Dmel\CG4611 (RE45108p) in Drosophila melanogaster

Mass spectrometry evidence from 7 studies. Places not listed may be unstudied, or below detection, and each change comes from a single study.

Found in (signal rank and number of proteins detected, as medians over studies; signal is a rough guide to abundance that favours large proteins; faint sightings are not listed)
- head | #700 of 5300 (1 study)
- flight muscle | #490 of 2200 (1 study)
- testis | #2200 of 5700 (1 study)

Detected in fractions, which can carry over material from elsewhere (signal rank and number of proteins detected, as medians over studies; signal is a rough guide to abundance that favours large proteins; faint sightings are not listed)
- Kc167 cells, nucleus | #720 of 3600 (1 study)

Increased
- Virilizer knockdown vs lacZ control knockdown — Drosophila S2R+ cells — 1.6-fold (n=4)

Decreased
- Fl(2)d knockdown vs lacZ control knockdown — Drosophila S2R+ cells — 1.9-fold (n=4)

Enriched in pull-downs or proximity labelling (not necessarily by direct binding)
- UV crosslinked vs non-crosslinked — oligo-dT polyA+ RNA pull-downs from Drosophila S2 cells — 8.8-fold (n=3)
- MIM-Emerald pull-down vs yw control pull-down — anti-GFP pull-downs from salivary glands of third instar Drosophila melanogaster larvae — quantified only in MIM-Emerald (n=4)